## NUDCD3 NudC domain-containing protein 3, Homo sapiens (entries 1 to 214 of 642)

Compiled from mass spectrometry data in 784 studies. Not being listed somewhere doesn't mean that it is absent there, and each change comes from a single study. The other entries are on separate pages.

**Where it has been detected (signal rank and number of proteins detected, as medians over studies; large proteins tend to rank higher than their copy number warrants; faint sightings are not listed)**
* Hs 578T cells | rank 830 of 5500 (1 study)
* Hep3B2.1-7 cells | rank 950 of 6600 (1 study)
* Ishikawa cells | rank 1000 of 6800 (1 study)
* testis | rank 940 of 5700 (1 study)
* GSC456 glioblastoma stem cells | rank 1100 of 7000 (1 study)
* U1 cells (Homo sapiens with Human immunodeficiency virus 1) | rank 1100 of 6400 (1 study)
* mammary epithelial and breast cancer cell lines | rank 910 of 4300 (1 study)
* MelJuSo cells | rank 1200 of 6700 (1 study)
* bone marrow mesenchymal stem cells | rank 1200 of 7100 (1 study)
* giant cell tumor of bone cells | rank 1300 of 7000 (1 study)
* germinal vesicle oocytes | rank 1200 of 6000 (1 study)
* 2-cell embryo | rank 1200 of 6100 (1 study)
* NLF cells | rank 960 of 3600 (1 study)
* perirhinal cortex | rank 1100 of 4900 (1 study)
* brain | rank 1200 of 5100 (3 studies, 820 to 2200)
* head and neck squamous cell carcinoma tumor | rank 1700 of 9200 (1 study)
* lymphoma cell lines | rank 1700 of 9100 (1 study)
* midbrain organoids | rank 1400 of 6300 (1 study)
* OCI-Ly1 cells | rank 1600 of 7900 (1 study)
* iPSC-derived retinal pigment epithelium | rank 1600 of 7600 (1 study)
* oocytes | rank 810 of 1900 (1 study)
* RC-K8 cells | rank 1600 of 7800 (1 study)
* SH-SY5Y cells | rank 1600 of 7300 (14 studies, middle half 1400 to 1800)
* HMy2.C1R cells | rank 1700 of 7700 (1 study)
* cerebral cortex | rank 1400 of 5500 (4 studies, 1200 to 2700)
* MIA PaCa-2 cells | rank 1500 of 6100 (8 studies, middle half 1300 to 1600)
* BT-549 cells | rank 1500 of 5900 (4 studies, 830 to 1800)
* Panc 10.05 cells | rank 1400 of 5500 (1 study)
* NCH82 cells | rank 990 of 2600 (1 study)
* LM2 cells | rank 1700 of 7400 (1 study)
* prefrontal cortex | rank 1800 of 8500 (1 study)
* DAOY cells | rank 1500 of 5900 (2 studies, 1500 to 1600)
* NCI-H292 cells | rank 1500 of 6000 (1 study)
* hTERT RPE-1 cells | rank 1700 of 7100 (3 studies, 1500 to 2300)
* epithelial cells | rank 1100 of 2900 (1 study)
* dentate gyrus | rank 1400 of 4900 (1 study)
* dorsolateral prefrontal cortex | rank 1100 of 2800 (1 study)
* U937 cells | rank 1600 of 5800 (5 studies, 1400 to 1800)
* A-498 cells | rank 1800 of 7400 (1 study)
* entorhinal cortex | rank 1500 of 4800 (1 study)
* KCNR cells | rank 2000 of 8700 (1 study)
* SK-BR-3 cells | rank 1600 of 5700 (2 studies, 890 to 2400)
* 1BR3-hTERT cells | rank 1900 of 7400 (1 study)
* SNU-423 cells | rank 1800 of 6600 (1 study)
* NCI-H1975 cells | rank 1600 of 5500 (2 studies, 1400 to 1900)
* osteoblasts | rank 1900 of 7100 (1 study)
* OKF6/TERT1 cells | rank 1400 of 4100 (1 study)
* prostate cancer organoids | rank 1900 of 7100 (1 study)
* Calu-3 cells (Homo sapiens with Severe acute respiratory syndrome coronavirus 2) | rank 1900 of 7400 (4 studies, 1500 to 3700)
* H4 cells | rank 1600 of 5100 (1 study)
* T47D cells | rank 1600 of 5200 (6 studies, 530 to 2300)
* osteosarcoma cells | rank 1900 of 7100 (1 study)
* HLE-B3 cells | rank 1600 of 4600 (1 study)
* BT-474 cells | rank 1800 of 5800 (4 studies, 930 to 2900)
* BLM cells | rank 2000 of 7700 (1 study)
* premotor cortex | rank 1400 of 3700 (1 study)
* pleura | rank 1700 of 5500 (1 study)
* CHME3 cells | rank 1400 of 3800 (1 study)
* DKFZ-BT40 cells | rank 1800 of 5600 (1 study)
* temporal cortex | rank 1600 of 4800 (2 studies, 1300 to 1900)
* iPSC-derived astrocytes (Homo sapiens with JC polyomavirus) | rank 2100 of 7600 (1 study)
* SK-N-SH cells (Homo sapiens with Severe acute respiratory syndrome coronavirus 2) | rank 1600 of 4600 (1 study)
* SNU-387 cells | rank 1900 of 6300 (2 studies, 1700 to 2100)
* pancreatic cancer cell lines | rank 1400 of 3500 (1 study)
* Flp-In 293 cells | rank 2100 of 7700 (1 study)
* SCC61 cells | rank 1400 of 3300 (1 study)
* bone marrow stromal stem cells | rank 1500 of 3700 (1 study)
* colorectal cancer organoids | rank 2000 of 6300 (2 studies, 1700 to 2200)
* GAMG cells | rank 2100 of 7000 (2 studies, 1900 to 2300)
* cortical organoids | rank 1700 of 4900 (4 studies, 1600 to 2300)
* hematopoietic stem cells | rank 1500 of 3500 (1 study)
* luminal progenitor cells | rank 1900 of 5800 (1 study)
* B cells | rank 1800 of 4900 (2 studies, 540 to 3000)
* kidney tubular epithelial cells | rank 2400 of 9200 (1 study)
* RPE1 cells | rank 1700 of 4600 (3 studies, 1600 to 1800)
* dermal lymphatic endothelial cells | rank 1700 of 4600 (1 study)
* SNU-C5 cells (Homo sapiens with Escherichia coli) | rank 2400 of 9100 (1 study)
* Kasumi-1 cells | rank 1700 of 4500 (3 studies, 1100 to 2600)
* pericytes (Homo sapiens with Human immunodeficiency virus 1 with Severe acute respiratory syndrome coronavirus 2) | rank 2100 of 6500 (1 study)
* Mast97 cells | rank 2400 of 8700 (1 study)
* NALM-6 cells | rank 2300 of 8100 (1 study)
* GP2d cells | rank 2000 of 6200 (1 study)
* SW1990 cells | rank 2100 of 7000 (1 study)
* NT2-D1 cells | rank 1800 of 4800 (1 study)
* iPSC-derived neural cells | rank 2300 of 8300 (1 study)
* HBEC3-KT cells | rank 1800 of 4600 (1 study)
* pericytes (Homo sapiens with Severe acute respiratory syndrome coronavirus 2) | rank 2100 of 6500 (1 study)
* limbal epithelial stem cells | rank 1700 of 4100 (1 study)
* Ewing sarcoma xenograft tumors (Homo sapiens with Mus musculus) | rank 2000 of 5600 (1 study)
* white matter | rank 1900 of 5200 (2 studies, 1600 to 2200)
* U251 cells | rank 1900 of 5400 (3 studies, 1500 to 3000)
* iPSC-derived dopaminergic neurons | rank 2500 of 8800 (1 study)
* brain organoids (Homo sapiens with Oropouche virus) | rank 1900 of 5200 (1 study)
* OPM-2 cells | rank 2400 of 8100 (1 study)
* NCI-H1568 cells | rank 2200 of 7200 (1 study)
* coronary artery endothelial cells | rank 1800 of 4800 (2 studies, 1400 to 2200)
* MAST109 cells | rank 2500 of 8700 (1 study)
* U2OS cells | rank 1900 of 5200 (18 studies, middle half 1600 to 2400)
* SNU-C5 cells | rank 2400 of 8000 (1 study)
* MEL202 R625G-DEG cells | rank 2400 of 7900 (1 study)
* A375R cells | rank 2000 of 5600 (1 study)
* LNCaP AI cells | rank 2200 of 6700 (1 study)
* SW480 cells | rank 2200 of 6900 (7 studies, 1600 to 3700)
* SK-MEL-147 cells | rank 2400 of 8000 (1 study)
* SK-MEL-239 cells | rank 1800 of 4700 (1 study)
* DKFZ-BT66 cells | rank 2000 of 5700 (1 study)
* imBMEP-A cells | rank 1600 of 3500 (1 study)
* A549-hACE2 cells (Homo sapiens with Severe acute respiratory syndrome coronavirus 2) | rank 2200 of 6700 (1 study)
* PL-21 cells | rank 2100 of 5700 (1 study)
* HPNE cells | rank 1900 of 4900 (1 study)
* colon cancer cells | rank 2200 of 6100 (1 study)
* HaCaT cells | rank 2300 of 7100 (4 studies, 1700 to 2900)
* PANC-1 cells | rank 2200 of 6600 (5 studies, 1500 to 4100)
* THP-1 cells | rank 2100 of 6000 (11 studies, middle half 1800 to 2900)
* lymphoblastoid cells | rank 1700 of 3600 (2 studies, 1600 to 1800)
* A673 cells | rank 2100 of 5900 (2 studies, 1600 to 2600)
* EBC-1 cells | rank 2300 of 7100 (1 study)
* MDA-MB-415 cells | rank 1800 of 4000 (1 study)
* fibroblasts (Homo sapiens with human cytomegalovirus) | rank 2300 of 6600 (1 study)
* A549 cells (Homo sapiens with Simian adenovirus Y25 with Severe acute respiratory syndrome coronavirus 2) | rank 2200 of 6400 (1 study)
* hippocampal graft (Homo sapiens with Mus musculus) | rank 2400 of 7600 (1 study)
* meibomian gland carcinoma cells | rank 1700 of 3800 (1 study)
* MDA-MB-468 cells | rank 2100 of 5600 (5 studies, 1600 to 2500)
* synovial fibroblasts | rank 2200 of 6000 (1 study)
* COR-L24 cells | rank 2600 of 8500 (1 study)
* A549-hACE2 cells | rank 2300 of 6700 (1 study)
* Huh7 cells (Homo sapiens with SARS coronavirus) | rank 2300 of 6500 (1 study)
* PC-3 cells | rank 2300 of 6400 (9 studies, middle half 1400 to 2500)
* KBM-7 cells | rank 2500 of 7500 (1 study)
* cholangiocytes | rank 2500 of 7500 (1 study)
* BJ-5ta cells | rank 2300 of 6400 (1 study)
* glioblastoma cells | rank 2400 of 7200 (3 studies, 780 to 3500)
* tumor | rank 2300 of 6200 (1 study)
* pancreatic cancer cells | rank 2400 of 7000 (2 studies, 1400 to 3400)
* T cells | rank 1900 of 4400 (3 studies, 1700 to 2000)
* pericytes | rank 2300 of 6500 (1 study)
* JeKo-1 cells | rank 2200 of 5500 (1 study)
* HL-60 cells | rank 2200 of 5500 (4 studies, 1200 to 3500)
* iPSC-derived astrocytes | rank 2400 of 6900 (3 studies, 1100 to 2900)
* mesangial cells | rank 2400 of 6800 (1 study)
* CA1 region of hippocampus | rank 2100 of 5300 (1 study)
* ML-2 cells | rank 2200 of 5800 (1 study)
* femoral artery | rank 1800 of 3600 (1 study)
* hippocampus | rank 1900 of 4200 (3 studies, 1800 to 2000)
* low-grade serous ovarian carcinoma cell lines | rank 2200 of 5500 (1 study)
* HAP1 cells | rank 2500 of 7100 (10 studies, middle half 2100 to 3500)
* bronchial epithelial cells | rank 2200 of 5500 (1 study)
* NCI-H660 cells | rank 2900 of 9500 (1 study)
* HT-1080 cells | rank 2100 of 5000 (5 studies, 1800 to 2700)
* embryoid bodies | rank 2500 of 7200 (1 study)
* cancer cell lines | rank 2500 of 6900 (2 studies, 2400 to 2600)
* HPAC cells | rank 2300 of 6100 (1 study)
* bronchial epithelial cells (Homo sapiens with Severe acute respiratory syndrome-related coronavirus) | rank 2200 of 5400 (1 study)
* iPSC-derived midbrain dopaminergic neurons | rank 2400 of 6800 (2 studies, 1900 to 3000)
* iPSC-derived neuronal cells | rank 2600 of 7600 (1 study)
* 293T cells (Homo sapiens with Severe acute respiratory syndrome coronavirus 2) | rank 2600 of 7600 (1 study)
* MDA-MB-231 cells | rank 2200 of 5600 (24 studies, middle half 1800 to 2500)
* induced pluripotent stem cells | rank 2600 of 7800 (13 studies, middle half 2500 to 3100)
* MCF10A cells | rank 2500 of 7200 (5 studies, 2000 to 4200)
* aortic endothelial cells | rank 2300 of 6100 (2 studies, 1400 to 3300)
* telencephalic organoids | rank 2300 of 5900 (1 study)
* HFFF-TERT fibroblasts | rank 2500 of 6900 (2 studies, 2300 to 2700)
* 293T cells | rank 2600 of 7600 (1 study)
* 22Rv1 cells | rank 2300 of 5600 (6 studies, 1600 to 3500)
* tonsil | rank 2100 of 5000 (1 study)
* A375 cells | rank 2400 of 6100 (11 studies, middle half 1900 to 2900)
* HEK293 cells | rank 2500 of 7000 (34 studies, middle half 2200 to 3100)
* OECM-1 cells | rank 2500 of 6700 (1 study)
* RKO cells | rank 2400 of 6500 (6 studies, 1900 to 3400)
* EA.hy926 cells | rank 2700 of 7900 (2 studies, 2300 to 3100)
* foreskin fibroblasts | rank 2600 of 7200 (1 study)
* lung | rank 3000 of 9800 (2 studies)
* dermal microvascular endothelial cells | rank 2500 of 6700 (2 studies, 1800 to 3200)
* frontal cortex | rank 2000 of 4100 (3 studies, 740 to 2100)
* LN-18 cells | rank 1500 of 2300 (1 study)
* mobilized peripheral blood CD34+ cells | rank 2800 of 8300 (1 study)
* LNCaP cells | rank 2400 of 6300 (5 studies, 2300 to 4300)
* sperm | rank 2200 of 5000 (5 studies, 1300 to 2600)
* skin fibroblasts | rank 2100 of 4500 (5 studies, 1600 to 2500)
* myoblasts | rank 1800 of 3400 (1 study)
* HFFF-TERT fibroblasts (Homo sapiens with Vaccinia virus) | rank 2600 of 6900 (2 studies, 2500 to 2600)
* ARPE-19 cells | rank 2500 of 6600 (2 studies, 2200 to 2800)
* prostate cancer cells | rank 3000 of 9600 (1 study)
* RCC4 cells | rank 2500 of 6300 (1 study)
* NB4 cells | rank 2200 of 4900 (2 studies)
* NB1 cells | rank 2800 of 8300 (2 studies, 2300 to 3400)
* HEK293A cells | rank 2100 of 4400 (1 study)
* T24 cells | rank 2700 of 7700 (2 studies, 1700 to 3700)
* MFM223 and MDA-MB-231 cells | rank 2600 of 6900 (1 study)
* LGG275 astrocytoma cells | rank 2300 of 5300 (1 study)
* HFFF-TERT fibroblasts (Homo sapiens with human cytomegalovirus) | rank 2700 of 7300 (1 study)
* pluripotent stem cells | rank 2300 of 5600 (1 study)
* medulloblastoma | rank 2700 of 7700 (2 studies, 2600 to 2900)
* OV81.2 cells | rank 2700 of 7200 (1 study)
* iPSC-derived endothelial cells | rank 2600 of 6700 (1 study)
* IMR-32 cells | rank 1800 of 3200 (1 study)
* SK-N-SH cells (Homo sapiens with Japanese encephalitis virus) | rank 1800 of 3200 (1 study)
* SET-2 cells | rank 2400 of 5900 (1 study)
* parietal cortex | rank 1900 of 3700 (1 study)
* SK-MEL-28 cells | rank 3300 of 11000 (1 study)
* iPSC-derived neurons | rank 2600 of 6900 (5 studies, 1500 to 2800)
* Jurkat cells | rank 2700 of 7100 (10 studies, middle half 2300 to 3100)
* HEK293 Flp-In cells | rank 2900 of 8400 (1 study)
* ERα-CALUX cells | rank 2200 of 4700 (1 study)
* epidermis of skin equivalent | rank 1900 of 3700 (1 study)
* SW620 cells | rank 2600 of 6800 (3 studies, 2300 to 2700)
* RPMI-8226 cells | rank 2500 of 6200 (2 studies, 1900 to 3100)
* SK-N-SH cells (Homo sapiens with West Nile virus) | rank 1800 of 3200 (1 study)
* A431 cells | rank 2900 of 8000 (2 studies, 2300 to 3400)
* DLD-1 cells | rank 2600 of 6600 (5 studies, 1900 to 3200)
* bronchial epithelial cells (Homo sapiens with Severe acute respiratory syndrome coronavirus 2) | rank 2300 of 5400 (1 study)
* bone marrow mesenchymal stromal cells | rank 2400 of 5800 (1 study)
* SK-N-SH cells | rank 1800 of 3300 (1 study)
* embryonic stem cells | rank 2900 of 8100 (4 studies, 2400 to 3500)